**TGGT1_290670 – Leucyl aminopeptidase LAP, Toxoplasma gondii [S7UP88]**

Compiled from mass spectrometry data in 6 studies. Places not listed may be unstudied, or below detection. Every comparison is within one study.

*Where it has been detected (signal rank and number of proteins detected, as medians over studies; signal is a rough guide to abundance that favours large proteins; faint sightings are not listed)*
  tachyzoites  rank 60 of 4400 (3 studies, 46 to 64)
  cultured cells  rank 92 of 2600 (1 study)

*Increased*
  cultured human cells; Toxoplasma gondii infection vs uninfected: quantified only in infected (n=6)

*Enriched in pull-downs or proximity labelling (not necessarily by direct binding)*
  anti-HA immunoprecipitations from Toxoplasma gondii tachyzoites; SDHB-HA pull-down vs QCR2-HA pull-down: 3.8-fold (n=4)